**NP_001264708.2 acetyl-CoA acetyltransferase, mitochondrial, Gallus gallus**

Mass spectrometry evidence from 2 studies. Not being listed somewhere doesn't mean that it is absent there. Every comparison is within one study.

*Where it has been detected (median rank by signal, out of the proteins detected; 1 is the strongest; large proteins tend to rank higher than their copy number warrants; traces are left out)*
• DF-1 cells	no. 340 of 2800 (1 study)
• DF-1 cells (Gallus gallus with Infectious bursal disease virus)	no. 500 of 2900 (1 study)
• upper beak epithelium	no. 860 of 1500 (1 study)
• egg tooth	no. 980 of 1400 (1 study)